Protein TRANSPARENT TESTA 9 (TT9), Arabidopsis thaliana

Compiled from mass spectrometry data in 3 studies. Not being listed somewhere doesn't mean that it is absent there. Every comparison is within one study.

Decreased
• seeds of Arabidopsis thaliana accession Cvi-0; imbibed (48 h) vs after-ripened seeds, monosomal fraction: 2.8× (n=3)
• Arabidopsis thaliana Col-0 plants; nitrogen starvation vs control with nitrogen: 2.3× (n=4)

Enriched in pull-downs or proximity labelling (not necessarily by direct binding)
• click-enriched newly synthesized proteins from Arabidopsis thaliana seedlings; AHA-labelled click enrichment vs no-AHA control: quantified only in AHA unstressed (n=4)